**Uncharacterized protein (SCO1123), Streptomyces coelicolor**

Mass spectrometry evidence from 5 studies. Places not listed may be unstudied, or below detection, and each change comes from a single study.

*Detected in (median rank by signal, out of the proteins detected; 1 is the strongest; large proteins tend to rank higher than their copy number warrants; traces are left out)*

  cultured cells [no. 810 of 1700 (4 studies, 520 to 1100)]

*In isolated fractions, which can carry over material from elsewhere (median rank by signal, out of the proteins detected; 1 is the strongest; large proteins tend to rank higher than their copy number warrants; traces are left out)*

  cultured cells, 70S ribosome fraction [no. 110 of 390 (1 study)]

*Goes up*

  tetracycline (0.25 µg/ml, 2 h) vs untreated, in wild type — 70S ribosome fractions from wild-type Streptomyces coelicolor A3(2) cells — 2.7x (n=4)

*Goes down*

  M1152 vs M145 at 33 h after inoculation — mycelium of Streptomyces coelicolor M1152 from batch fermentations vs mycelium of Streptomyces coelicolor M145 from batch fermentations — 1.9x (n=3)
  wblC deletion vs wild type, both treated with tetracycline — 70S ribosome fractions from Streptomyces coelicolor A3(2) wblC deletion mutant cells vs 70S ribosome fractions from wild-type Streptomyces coelicolor A3(2) cells — 2.5x (n=4)